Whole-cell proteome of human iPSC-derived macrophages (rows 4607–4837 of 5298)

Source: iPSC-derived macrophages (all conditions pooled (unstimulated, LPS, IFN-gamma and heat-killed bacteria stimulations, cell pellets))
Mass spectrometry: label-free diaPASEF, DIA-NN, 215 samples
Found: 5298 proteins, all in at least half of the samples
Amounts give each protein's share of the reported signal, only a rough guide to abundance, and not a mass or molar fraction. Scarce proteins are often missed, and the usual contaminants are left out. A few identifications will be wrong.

WD repeat-containing protein 3 (WDR3): 15 ppm, detected in 212 of 215; Type 2 lactosamine alpha-2,3-sialyltransferase (ST3GAL6): 15 ppm, detected in 204 of 215; Ribonuclease P protein subunit p38 (RPP38): 15 ppm, detected in 166 of 215; Nuclease EXOG, mitochondrial (EXOG): 15 ppm, detected in 165 of 215; OTU domain-containing protein 4 (OTUD4): 15 ppm, detected in 212 of 215; Protein Smaug homolog 2 (SAMD4B): 15 ppm, detected in 181 of 215; Kinetochore-associated protein 1 (KNTC1): 15 ppm, detected in 209 of 215; Kinesin-like protein KIF11 (KIF11): 15 ppm, detected in 158 of 215; Rho GTPase-activating protein 5 (ARHGAP5): 15 ppm, detected in 202 of 215.
Unconventional myosin-VI (MYO6): 15 ppm, detected in 166 of 215; Mitogen-activated protein kinase kinase kinase 7 (MAP3K7): 15 ppm, detected in 210 of 215; Autophagy-related protein 16-1 (ATG16L1): 15 ppm, detected in 187 of 215; Endoplasmic reticulum mannosyl-oligosaccharide 1,2-alpha-mannosidase (MAN1B1): 15 ppm, detected in 206 of 215; Cytoplasmic phosphatidylinositol transfer protein 1 (PITPNC1): 15 ppm, detected in 169 of 215; Coiled-coil domain-containing protein 86 (CCDC86): 15 ppm, detected in 172 of 215; Vacuolar ATPase assembly protein VMA22 (VMA22): 15 ppm, detected in 191 of 215; Phosphatidylglycerophosphatase and protein-tyrosine phosphatase 1 (PTPMT1): 15 ppm, detected in 210 of 215; Protein BUD31 homolog (BUD31): 15 ppm, detected in 206 of 215.
Pumilio homolog 2 (PUM2): 15 ppm, detected in 188 of 215; Protein SDA1 homolog (SDAD1): 15 ppm, detected in 210 of 215; E3 ubiquitin-protein ligase TRIM33 (TRIM33): 15 ppm, detected in 208 of 215; Serine/threonine-protein kinase PAK 4 (PAK4): 15 ppm, detected in 176 of 215; Protein YIF1B (YIF1B): 15 ppm, detected in 168 of 215; Complement C2 (C2): 15 ppm, detected in 192 of 215; KRR1 small subunit processome component homolog (KRR1): 15 ppm, detected in 200 of 215; Meiosis regulator and mRNA stability factor 1 (MARF1): 15 ppm, detected in 213 of 215; Negative elongation factor C/D (NELFCD): 15 ppm, detected in 193 of 215.
Serine/threonine-protein kinase RIO3 (RIOK3): 15 ppm, detected in 188 of 215; Probable ATP-dependent RNA helicase DDX56 (DDX56): 15 ppm, detected in 182 of 215; Magnesium-dependent phosphatase 1 (MDP1): 15 ppm, detected in 161 of 215; Microtubule cross-linking factor 2 (MTCL2): 15 ppm, detected in 205 of 215; RNA-binding protein 38 (RBM38): 15 ppm, detected in 184 of 215; Histone deacetylase 1 (HDAC1): 15 ppm, detected in 168 of 215; Protein FAM210A (FAM210A): 15 ppm, detected in 203 of 215; Leucine-rich repeat-containing protein 58 (LRRC58): 15 ppm, detected in 211 of 215; DISP complex protein LRCH3 (LRCH3): 15 ppm, detected in 212 of 215.
Putative E3 ubiquitin-protein ligase UBR7 (UBR7): 15 ppm, detected in 165 of 215; Pumilio homolog 3 (PUM3): 15 ppm, detected in 195 of 215; TBC1 domain family member 1 (TBC1D1): 15 ppm, detected in 213 of 215; Sorting nexin-13 (SNX13): 15 ppm, detected in 213 of 215; BCL2/adenovirus E1B 19 kDa protein-interacting protein 2 (BNIP2): 15 ppm, detected in 194 of 215; C3a anaphylatoxin chemotactic receptor (C3AR1): 15 ppm, detected in 192 of 215; Large ribosomal subunit protein mL53 (MRPL53): 15 ppm, detected in 166 of 215; Wings apart-like protein homolog (WAPL): 15 ppm, detected in 184 of 215; Replication factor C subunit 5 (RFC5): 14 ppm, detected in 186 of 215.
Nucleus accumbens-associated protein 1 (NACC1): 14 ppm, detected in 149 of 215; Ubiquitin carboxyl-terminal hydrolase 25 (USP25): 14 ppm, detected in 193 of 215; MARCKS-related protein (MARCKSL1): 14 ppm, detected in 172 of 215; Guanine nucleotide exchange factor subunit RIC1 (RIC1): 14 ppm, detected in 156 of 215; Thymidine kinase, cytosolic (TK1): 14 ppm, detected in 160 of 215; Lysophospholipid acyltransferase 5 (LPCAT3): 14 ppm, detected in 195 of 215; SNF-related serine/threonine-protein kinase (SNRK): 14 ppm, detected in 160 of 215; Mediator of RNA polymerase II transcription subunit 16 (MED16): 14 ppm, detected in 203 of 215; Baculoviral IAP repeat-containing protein 2 (BIRC2): 14 ppm, detected in 192 of 215.
Myocardin-related transcription factor A (MRTFA): 14 ppm, detected in 173 of 215; Rapamycin-insensitive companion of mTOR (RICTOR): 14 ppm, detected in 189 of 215; RNA-binding protein 42 (RBM42): 14 ppm, detected in 191 of 215; DNA/RNA-binding protein KIN17 (KIN): 14 ppm, detected in 174 of 215; Cysteine protease ATG4B (ATG4B): 14 ppm, detected in 211 of 215; PHD and RING finger domain-containing protein 1 (PHRF1): 14 ppm, detected in 193 of 215; Transcription factor EC (TFEC): 14 ppm, detected in 191 of 215; Tryptophan--tRNA ligase, mitochondrial (WARS2): 14 ppm, detected in 164 of 215; CD99 antigen-like protein 2 (CD99L2): 14 ppm, detected in 184 of 215.
Protein FAM107B (FAM107B): 14 ppm, detected in 174 of 215; Ubiquitin-like protein ATG12 (ATG12): 14 ppm, detected in 208 of 215; Kinase D-interacting substrate of 220 kDa (KIDINS220): 14 ppm, detected in 189 of 215; Uridine-cytidine kinase-like 1 (UCKL1): 14 ppm, detected in 181 of 215; D-aminoacyl-tRNA deacylase 1 (DTD1): 14 ppm, detected in 162 of 215; ADAMTS-like protein 4 (ADAMTSL4): 14 ppm, detected in 190 of 215; WD repeat-containing protein 41 (WDR41): 14 ppm, detected in 209 of 215; N(6)-adenosine-methyltransferase catalytic subunit METTL3 (METTL3): 14 ppm, detected in 184 of 215; Arginyl-tRNA--protein transferase 1 (ATE1): 14 ppm, detected in 214 of 215.
Integrator complex subunit 2 (INTS2): 14 ppm, detected in 190 of 215; Pseudouridylate synthase 7 homolog (PUS7): 14 ppm, detected in 158 of 215; Telomeric repeat-binding factor 2-interacting protein 1 (TERF2IP): 14 ppm, detected in 179 of 215; RalBP1-associated Eps domain-containing protein 2 (REPS2): 14 ppm, detected in 184 of 215; Mitochondrial import inner membrane translocase subunit TIM16 (PAM16): 14 ppm, detected in 162 of 215; ATP-dependent RNA helicase DDX24 (DDX24): 14 ppm, detected in 209 of 215; Toll-like receptor 7 (TLR7): 14 ppm, detected in 205 of 215; GPI-anchor transamidase (PIGK): 14 ppm, detected in 202 of 215; DNA ligase 1 (LIG1): 14 ppm, detected in 165 of 215.
GPI-anchor transamidase component PIGT (PIGT): 14 ppm, detected in 190 of 215; KN motif and ankyrin repeat domain-containing protein 2 (KANK2): 14 ppm, detected in 181 of 215; Syntaxin-binding protein 5 (STXBP5): 14 ppm, detected in 181 of 215; Mesoderm induction early response protein 1 (MIER1): 14 ppm, detected in 175 of 215; Splicing factor C9orf78 (C9orf78): 14 ppm, detected in 165 of 215; Ribosome-releasing factor 2, mitochondrial (GFM2): 14 ppm, detected in 214 of 215; TBC1 domain family member 10A (TBC1D10A): 14 ppm, detected in 189 of 215; Actin-binding LIM protein 3 (ABLIM3): 14 ppm, detected in 173 of 215; NF-kappa-B inhibitor zeta (NFKBIZ): 14 ppm, detected in 126 of 215.
General transcription factor 3C polypeptide 2 (GTF3C2): 14 ppm, detected in 164 of 215; Phosphatidylinositol 4-kinase type 2-beta (PI4K2B): 14 ppm, detected in 210 of 215; PHD finger protein 3 (PHF3): 14 ppm, detected in 172 of 215; Chromodomain-helicase-DNA-binding protein 8 (CHD8): 14 ppm, detected in 199 of 215; Mitotic spindle assembly checkpoint protein MAD2A (MAD2L1): 14 ppm, detected in 163 of 215; Zinc finger SWIM domain-containing protein 8 (ZSWIM8): 14 ppm, detected in 209 of 215; Nurim (NRM): 14 ppm, detected in 163 of 215; Secernin-3 (SCRN3): 14 ppm, detected in 203 of 215; Haloacid dehalogenase-like hydrolase domain-containing protein 3 (HDHD3): 14 ppm, detected in 166 of 215.
Caspase-9 (CASP9): 14 ppm, detected in 183 of 215; Rho-related GTP-binding protein RhoF (RHOF): 14 ppm, detected in 158 of 215; N(4)-(beta-N-acetylglucosaminyl)-L-asparaginase (AGA): 14 ppm, detected in 146 of 215; N-acylethanolamine-hydrolyzing acid amidase (NAAA): 14 ppm, detected in 202 of 215; ATP synthase subunit s, mitochondrial (DMAC2L): 14 ppm, detected in 188 of 215; Calmodulin-regulated spectrin-associated protein 1 (CAMSAP1): 14 ppm, detected in 212 of 215; Diacylglycerol kinase zeta (DGKZ): 14 ppm, detected in 197 of 215; Caskin-2 (CASKIN2): 14 ppm, detected in 183 of 215; C-type mannose receptor 2 (MRC2): 14 ppm, detected in 206 of 215.
N-acetylglucosamine-1-phosphodiester alpha-N-acetylglucosaminidase (NAGPA): 14 ppm, detected in 165 of 215; AP-5 complex subunit beta-1 (AP5B1): 14 ppm, detected in 168 of 215; Iduronate 2-sulfatase (IDS): 14 ppm, detected in 179 of 215; Nck-associated protein 5-like (NCKAP5L): 14 ppm, detected in 166 of 215; Lysophospholipase D GDPD1 (GDPD1): 14 ppm, detected in 170 of 215; Ubiquitin-conjugating enzyme E2 G1 (UBE2G1): 14 ppm, detected in 181 of 215; Unconventional myosin-Vb (MYO5B): 14 ppm, detected in 168 of 215; HAUS augmin-like complex subunit 8 (HAUS8): 14 ppm, detected in 170 of 215; Nucleolar protein 6 (NOL6): 13 ppm, detected in 175 of 215.
NADH dehydrogenase [ubiquinone] flavoprotein 3, mitochondrial (NDUFV3): 13 ppm, detected in 205 of 215; Liprin-beta-1 (PPFIBP1): 13 ppm, detected in 169 of 215; Mediator of RNA polymerase II transcription subunit 1 (MED1): 13 ppm, detected in 203 of 215; Hamartin (TSC1): 13 ppm; M-phase phosphoprotein 8 (MPHOSPH8): 13 ppm, detected in 192 of 215; Coiled-coil domain-containing protein 12 (CCDC12): 13 ppm, detected in 151 of 215; Ankyrin repeat domain-containing protein SOWAHC (SOWAHC): 13 ppm, detected in 172 of 215; Probable ATP-dependent RNA helicase DDX52 (DDX52): 13 ppm, detected in 204 of 215; RNA-binding protein 7 (RBM7): 13 ppm, detected in 169 of 215.
Zinc finger C3HC-type protein 1 (ZC3HC1): 13 ppm, detected in 204 of 215; Msx2-interacting protein (SPEN): 13 ppm, detected in 204 of 215; Interleukin-8 (CXCL8): 13 ppm, detected in 153 of 215; Ribosomal biogenesis protein LAS1L (LAS1L): 13 ppm, detected in 156 of 215; Cleavage and polyadenylation specificity factor subunit 4 (CPSF4): 13 ppm, detected in 179 of 215; Phospholipid-transporting ATPase IG (ATP11C): 13 ppm, detected in 156 of 215; Formin-like protein 3 (FMNL3): 13 ppm, detected in 202 of 215; Protein ITPRID2 (ITPRID2): 13 ppm, detected in 166 of 215; Sterol O-acyltransferase 1 (SOAT1): 13 ppm, detected in 194 of 215.
Semaphorin-4B (SEMA4B): 13 ppm, detected in 133 of 215; Glycolipid transfer protein (GLTP): 13 ppm, detected in 166 of 215; Zinc finger MIZ domain-containing protein 1 (ZMIZ1): 13 ppm, detected in 170 of 215; Probable proline--tRNA ligase, mitochondrial (PARS2): 13 ppm, detected in 212 of 215; REST corepressor 1 (RCOR1): 13 ppm, detected in 186 of 215; Adenosine 5'-monophosphoramidase HINT2 (HINT2): 13 ppm, detected in 182 of 215; 5-cytosine rRNA methyltransferase NSUN4 (NSUN4): 13 ppm, detected in 170 of 215; Insulin-like growth factor 2 (IGF2): 13 ppm, detected in 176 of 215; TOM1-like protein 1 (TOM1L1): 13 ppm, detected in 185 of 215.
Small nuclear ribonucleoprotein F (SNRPF): 13 ppm, detected in 153 of 215; Starch-binding domain-containing protein 1 (STBD1): 13 ppm, detected in 131 of 215; Disco-interacting protein 2 homolog A (DIP2A): 13 ppm, detected in 175 of 215; E3 ubiquitin-protein ligase synoviolin (SYVN1): 13 ppm, detected in 176 of 215; Solute carrier family 12 member 2 (SLC12A2): 13 ppm, detected in 198 of 215; FLYWCH family member 2 (FLYWCH2): 13 ppm, detected in 177 of 215; Abasic site processing protein HMCES (HMCES): 13 ppm, detected in 185 of 215; E3 ubiquitin-protein ligase ARIH2 (ARIH2): 13 ppm, detected in 172 of 215; Ribosome biogenesis protein WDR12 (WDR12): 13 ppm, detected in 179 of 215.
Transcription initiation factor TFIID subunit 9 (TAF9): 13 ppm, detected in 188 of 215; HAUS augmin-like complex subunit 5 (HAUS5): 13 ppm, detected in 207 of 215; Methylated-DNA--protein-cysteine methyltransferase (MGMT): 13 ppm, detected in 187 of 215; Coenzyme Q-binding protein COQ10 homolog B, mitochondrial (COQ10B): 13 ppm, detected in 177 of 215; Amyloid beta precursor like protein 2 (APLP2): 13 ppm, detected in 171 of 215; Zinc finger protein 330 (ZNF330): 13 ppm, detected in 170 of 215; Integrator complex subunit 14 (INTS14): 13 ppm, detected in 195 of 215; GMP reductase 1 (GMPR): 13 ppm, detected in 156 of 215; Large ribosomal subunit protein uL18m (MRPL18): 13 ppm, detected in 178 of 215.
Dynein axonemal assembly factor 5 (DNAAF5): 13 ppm, detected in 210 of 215; TRAF3-interacting JNK-activating modulator (TRAF3IP3): 13 ppm, detected in 204 of 215; General transcription factor IIH subunit 1 (GTF2H1): 13 ppm, detected in 197 of 215; General transcription factor IIH subunit 4 (GTF2H4): 13 ppm, detected in 177 of 215; E3 ubiquitin-protein ligase UBR3 (UBR3): 13 ppm, detected in 203 of 215; Interferon gamma receptor 1 (IFNGR1): 13 ppm, detected in 161 of 215; Leukocyte immunoglobulin-like receptor subfamily B member 1 (LILRB1): 13 ppm, detected in 159 of 215; Ankyrin repeat domain-containing protein 22 (ANKRD22): 13 ppm, detected in 130 of 215; Nuclear receptor 2C2-associated protein (NR2C2AP): 13 ppm, detected in 208 of 215.
Metalloendopeptidase OMA1, mitochondrial (OMA1): 13 ppm, detected in 186 of 215; Megakaryocyte-associated tyrosine-protein kinase (MATK): 13 ppm, detected in 173 of 215; Diacylglycerol kinase theta (DGKQ): 13 ppm; Mitochondrial tRNA-specific 2-thiouridylase 1 (TRMU): 13 ppm, detected in 193 of 215; RAB7A-interacting MON1-CCZ1 complex subunit 1 (RIMOC1): 13 ppm, detected in 211 of 215; Protein phosphatase PTC7 homolog (PPTC7): 13 ppm, detected in 183 of 215; NEDD4-like E3 ubiquitin-protein ligase WWP1 (WWP1): 13 ppm, detected in 160 of 215; Protein FAM177A1 (FAM177A1): 13 ppm, detected in 170 of 215; Low-density lipoprotein receptor-related protein 10 (LRP10): 13 ppm, detected in 158 of 215.
NADPH-dependent 3-demethoxyubiquinone 3-hydroxylase, mitochondrial (COQ7): 13 ppm, detected in 150 of 215; Peroxisomal ATPase PEX1 (PEX1): 13 ppm, detected in 193 of 215; TBC1 domain family member 24 (TBC1D24): 13 ppm, detected in 169 of 215; Transducin-like enhancer protein 4 (TLE4): 13 ppm, detected in 180 of 215; DNA-directed RNA polymerase I subunit RPA34 (POLR1G): 13 ppm, detected in 175 of 215; Serine/Arginine-related protein 53 (RSRC1): 13 ppm, detected in 193 of 215; Nonsense-mediated mRNA decay factor SMG5 (SMG5): 13 ppm, detected in 180 of 215; Transmembrane protein 223 (TMEM223): 13 ppm, detected in 167 of 215; GDP-D-glucose phosphorylase 1 (GDPGP1): 13 ppm, detected in 176 of 215.
Guanylate-binding protein 4 (GBP4): 13 ppm, detected in 112 of 215; Acyl-CoA-binding domain-containing protein 6 (ACBD6): 13 ppm, detected in 175 of 215; Spliceosome-associated protein CWC27 homolog (CWC27): 13 ppm, detected in 193 of 215; Integrin beta-3 (ITGB3): 13 ppm, detected in 166 of 215; E3 ubiquitin-protein transferase RMND5A (RMND5A): 13 ppm, detected in 204 of 215; Segment polarity protein dishevelled homolog DVL-2 (DVL2): 13 ppm, detected in 179 of 215; Regulation of nuclear pre-mRNA domain-containing protein 2 (RPRD2): 13 ppm, detected in 208 of 215; Ras GTPase-activating protein nGAP (RASAL2): 13 ppm, detected in 202 of 215; Gamma-tubulin complex component 4 (TUBGCP4): 13 ppm, detected in 166 of 215.
Volume-regulated anion channel subunit LRRC8D (LRRC8D): 13 ppm, detected in 184 of 215; Run domain Beclin-1-interacting and cysteine-rich domain-containing protein (RUBCN): 12 ppm, detected in 151 of 215; Polyhomeotic-like protein 2 (PHC2): 12 ppm, detected in 150 of 215; Small ribosomal subunit protein uS3m (MRPS24): 12 ppm, detected in 170 of 215; Solute carrier family 38 member 10 (SLC38A10): 12 ppm, detected in 184 of 215; Zinc finger CCCH domain-containing protein 18 (ZC3H18): 12 ppm, detected in 173 of 215; HAUS augmin-like complex subunit 4 (HAUS4): 12 ppm, detected in 157 of 215; General transcription factor IIH subunit 2 (GTF2H2/GTF2H2C): 12 ppm, detected in 209 of 215; tRNA-dihydrouridine(47) synthase [NAD(P)(+)]-like (DUS3L): 12 ppm, detected in 177 of 215.
FYVE, RhoGEF and PH domain-containing protein 3 (FGD3): 12 ppm, detected in 171 of 215; BCL2/adenovirus E1B 19 kDa protein-interacting protein 3-like (BNIP3L): 12 ppm, detected in 175 of 215; Fos-related antigen 2 (FOSL2): 12 ppm, detected in 178 of 215; Sialic acid-binding Ig-like lectin 9 (SIGLEC9): 12 ppm, detected in 179 of 215; Lysosomal-trafficking regulator (LYST): 12 ppm, detected in 210 of 215; MICAL-like protein 1 (MICALL1): 12 ppm, detected in 175 of 215; Large ribosomal subunit protein mL65 (MRPS30): 12 ppm, detected in 190 of 215; Polycomb protein EED (EED): 12 ppm, detected in 186 of 215; Methionine synthase reductase (MTRR): 12 ppm, detected in 190 of 215.
Sphingomyelin phosphodiesterase (SMPD1): 12 ppm, detected in 170 of 215; Plasminogen activator inhibitor 2 (SERPINB2): 12 ppm, detected in 172 of 215; Matrix metalloproteinase-9 (MMP9): 12 ppm, detected in 191 of 215; Phosphatidylinositol 3,4,5-trisphosphate 3-phosphatase and dual-specificity protein phosphatase PTEN (PTEN): 12 ppm, detected in 160 of 215; Phosphatase and actin regulator 4 (PHACTR4): 12 ppm, detected in 190 of 215; Serine/threonine-protein phosphatase 4 regulatory subunit 3B (PPP4R3B): 12 ppm, detected in 150 of 215; Src substrate cortactin (CTTN): 12 ppm, detected in 156 of 215; Protein arginine methyltransferase NDUFAF7, mitochondrial (NDUFAF7): 12 ppm, detected in 209 of 215; Kelch-like protein 28 (KLHL28): 12 ppm, detected in 146 of 215.
Iron-sulfur cluster assembly 2 homolog, mitochondrial (ISCA2): 12 ppm, detected in 176 of 215; Tripartite motif-containing protein 3 (TRIM3): 12 ppm, detected in 142 of 215; Protein arginine N-methyltransferase 3 (PRMT3): 12 ppm, detected in 183 of 215; U3 small nucleolar RNA-associated protein 15 homolog (UTP15): 12 ppm, detected in 209 of 215; Attractin (ATRN): 12 ppm, detected in 190 of 215; Bridge-like lipid transfer protein family member 3B (BLTP3B): 12 ppm, detected in 192 of 215.